**PCBP1 – Poly(rC)-binding protein 1, Oryctolagus cuniculus [O19048]**

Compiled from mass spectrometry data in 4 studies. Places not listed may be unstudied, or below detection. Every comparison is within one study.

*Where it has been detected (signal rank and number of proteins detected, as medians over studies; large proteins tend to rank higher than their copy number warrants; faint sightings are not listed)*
adipose-derived mesenchymal stem cells	#120 of 1800 (1 study)
heart left ventricle	#660 of 4300 (1 study)
liver (Oryctolagus cuniculus with Rabbit haemorrhagic disease virus)	#630 of 1200 (1 study)
liver	#660 of 1100 (1 study)

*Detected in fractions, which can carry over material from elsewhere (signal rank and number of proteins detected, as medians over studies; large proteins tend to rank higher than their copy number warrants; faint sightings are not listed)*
brain, extracellular vesicles	#290 of 1600 (1 study)